Gallus gallus Uncharacterized protein (MLF2)

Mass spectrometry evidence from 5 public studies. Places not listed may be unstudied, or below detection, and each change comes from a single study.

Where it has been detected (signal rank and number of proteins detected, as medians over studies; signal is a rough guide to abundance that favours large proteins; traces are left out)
• midbrain; no. 2400 of 5800 (1 study)
• bursa of Fabricius (Gallus gallus with Reticuloendotheliosis virus); no. 2800 of 5600 (1 study)
• DT40 cells; no. 3200 of 6100 (1 study)
• chondrogenic micromass culture; no. 4100 of 5900 (1 study)

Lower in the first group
• day 15 vs day 1 of chondrogenic culture — chondrogenic micromass cultures from chicken embryonic limb bud chondroprogenitor cells — 2.7-fold (n=3)
• day 6 vs day 1 of chondrogenic culture — chondrogenic micromass cultures from chicken embryonic limb bud chondroprogenitor cells — 2.5-fold (n=3)

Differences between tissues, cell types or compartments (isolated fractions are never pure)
• migrasomes (collagen) vs cell body — Gallus gallus embryo cells — 2-fold lower (n=3)
• migrasomes (trypsin) vs cell body — Gallus gallus embryo cells — 2.1-fold lower (n=2)